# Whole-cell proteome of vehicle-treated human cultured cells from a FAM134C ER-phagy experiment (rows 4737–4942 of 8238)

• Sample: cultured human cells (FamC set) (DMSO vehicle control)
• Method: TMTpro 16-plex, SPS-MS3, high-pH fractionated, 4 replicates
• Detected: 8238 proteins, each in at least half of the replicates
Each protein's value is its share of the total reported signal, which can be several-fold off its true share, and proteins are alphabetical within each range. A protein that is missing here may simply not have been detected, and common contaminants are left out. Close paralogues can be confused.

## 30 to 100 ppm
• ABHD16A [O95870]
• ABT1 [Q9ULW3]
• AGPAT5 [Q9NUQ2]
• AKT1S1 [Q96B36]
• ALDH16A1 [Q8IZ83]
• ALKBH2 [Q6NS38]
• ALKBH8 [Q96BT7]
• ANK2 [Q01484]
• ANKMY2 [Q8IV38]
• ANO10 [Q9NW15]
• AP2S1 [P53680]
• ARHGAP10 [A1A4S6]
• ARHGEF26 [Q96DR7]
• ARL5A [Q9Y689]
• ARNT [P27540]
• ATP11B [Q9Y2G3]
• ATRN [O75882]
• B2M [P61769]
• BBS7 [Q8IWZ6]
• BCOR [Q6W2J9]
• BDH1 [Q02338]
• BDP1 [A6H8Y1]
• BET1L [Q9NYM9]
• BLTP3B [A0JNW5]
• BOLA3 [Q53S33]
• BRCC3 [P46736]
• C11orf54 [Q9H0W9]
• C19orf53 [Q9UNZ5]
• CAAP1 [Q9H8G2]
• CAPG [P40121]
• CBLL1 [Q75N03]
• CCDC152 [Q4G0S7]
• CCDC186 [Q7Z3E2]
• CCNDBP1 [O95273]
• CD47 [Q08722]
• CD59 [P13987]
• CD63 [P08962]
• CERS2 [Q96G23]
• CHD9 [Q3L8U1]
• CHMP4A [Q9BY43]
• CHURC1 [Q8WUH1]
• CLOCK [O15516]
• CMC2 [Q9NRP2]
• CNNM3 [Q8NE01]
• CNTRL [Q7Z7A1]
• COQ3 [Q9NZJ6]
• COX17 [Q14061]
• CTU2 [Q2VPK5]
• CYB561 [P49447]
• DAXX [Q9UER7]
• DCXR [Q7Z4W1]
• DDA1 [Q9BW61]
• DENND4A [Q7Z401]
• DGCR8 [Q8WYQ5]
• DHTKD1 [Q96HY7]
• DOT1L [Q8TEK3]
• DPCD [Q9BVM2]
• EEF2K [O00418]
• F3 [P13726]
• FAM177A1 [Q8N128]
• FBH1 [Q8NFZ0]
• FDX1 [P10109]
• FHIP2B [Q86V87]
• FKBP7 [Q9Y680]
• FLVCR1 [Q9Y5Y0]
• FNTA [P49354]
• FUNDC2 [Q9BWH2]
• GABPB1 [Q06547]
• GALNT1 [Q10472]
• GCA [P28676]
• GET4 [Q7L5D6]
• GGPS1 [O95749]
• GLIPR1 [P48060]
• GLRX5 [Q86SX6]
• GPR108 [Q9NPR9]
• GPRC5A [Q8NFJ5]
• GUK1 [Q16774]
• HACD2 [Q6Y1H2]
• HDAC3 [O15379]
• HDGFL3 [Q9Y3E1]
• HEATR3 [Q7Z4Q2]
• HGH1 [Q9BTY7]
• HINT2 [Q9BX68]
• ICE2 [Q659A1]
• IFI35 [P80217]
• IL32 [P24001]
• KCTD15 [Q96SI1]
• KEAP1 [Q14145]
• KIF16B [Q96L93]
• KLHL9 [Q9P2J3]
• LAMA1 [P25391]
• LIMK2 [P53671]
• LMTK2 [Q8IWU2]
• LRRC14 [Q15048]
• LSM1 [O15116]
• MAD2L2 [Q9UI95]
• MAPRE2 [Q15555]
• MCC [P23508]
• MCRIP1 [C9JLW8]
• MECR [Q9BV79]
• MGST3 [O14880]
• MINK1 [Q8N4C8]
• MPC2 [O95563]
• MPDU1 [O75352]
• MPP7 [Q5T2T1]
• MRI1 [Q9BV20]
• MROH1 [Q8NDA8]
• MRPS21 [P82921]
• MSI1 [O43347]
• MTERF4 [Q7Z6M4]
• MTX3 [Q5HYI7]
• MZT2B [Q6NZ67]
• NDUFS5 [O43920]
• NFKBIB [Q15653]
• NPTN [Q9Y639]
• NRAS [P01111]
• NSUN6 [Q8TEA1]
• NTPCR [Q9BSD7]
• NUBPL [Q8TB37]
• ORC6 [Q9Y5N6]
• OSBPL5 [Q9H0X9]
• P3H2 [Q8IVL5]
• PAFAH1B2 [P68402]
• PAXX [Q9BUH6]
• PDF [Q9HBH1]
• PEX11B [O96011]
• PEX19 [P40855]
• PIAS4 [Q8N2W9]
• PITHD1 [Q9GZP4]
• PLEKHA2 [Q9HB19]
• PNPO [Q9NVS9]
• POLR3F [Q9H1D9]
• POMK [Q9H5K3]
• POT1 [Q9NUX5]
• POU2F1 [P14859]
• PPOX [P50336]
• PSMB10 [P40306]
• PSMF1 [Q92530]
• PSPH [P78330]
• PVR [P15151]
• RAB43 [Q86YS6]
• RAB8A [P61006]
• RALGAPA2 [Q2PPJ7]
• RBM45 [Q8IUH3]
• RBM7 [Q9Y580]
• RCC1L [Q96I51]
• RCOR3 [Q9P2K3]
• RHOB [P62745]
• RND3 [P61587]
• RNF14 [Q9UBS8]
• RPS6KA4 [O75676]
• RRN3 [Q9NYV6]
• SCAMP4 [Q969E2]
• SCLY [Q96I15]
• SCRN3 [Q0VDG4]
• SDF2 [Q99470]
• SENP5 [Q96HI0]
• SENP6 [Q9GZR1]
• SFXN4 [Q6P4A7]
• SIX4 [Q9UIU6]
• SLC35F2 [Q8IXU6]
• SMAD5 [Q99717]
• SMAP1 [Q8IYB5]
• SMG7 [Q92540]
• SMG9 [Q9H0W8]
• SNX3 [O60493]
• SPRYD7 [Q5W111]
• SRXN1 [Q9BYN0]
• STX12 [Q86Y82]
• STX7 [O15400]
• STXBP6 [Q8NFX7]
• SYPL1 [Q16563]
• TAF1C [Q15572]
• TBC1D17 [Q9HA65]
• TBC1D22A [Q8WUA7]
• TCEAL4 [Q96EI5]
• TCF12 [Q99081]
• TDRKH [Q9Y2W6]
• TMBIM6 [P55061]
• TMCC1 [O94876]
• TMEM237 [Q96Q45]
• TMOD2 [Q9NZR1]
• TOP1MT [Q969P6]
• TRAIP [Q9BWF2]
• TRAPPC2L [Q9UL33]
• TRAPPC5 [Q8IUR0]
• TRAPPC8 [Q9Y2L5]
• TRMT61A [Q96FX7]
• TTC12 [Q9H892]
• TTC14 [Q96N46]
• TTC21B [Q7Z4L5]
• VPS50 [Q96JG6]
• WAC [Q9BTA9]
• WBP2 [Q969T9]
• WDFY3 [Q8IZQ1]
• WRAP53 [Q9BUR4]
• WWC2 [Q6AWC2]
• XPO6 [Q96QU8]
• XPR1 [Q9UBH6]
• ZCCHC17 [Q9NP64]
• ZCCHC3 [Q9NUD5]
• ZMAT2 [Q96NC0]
• ZNF280D [Q6N043]
• ZNF592 [Q92610]
• ZNF706 [Q9Y5V0]
• ZNHIT2 [Q9UHR6]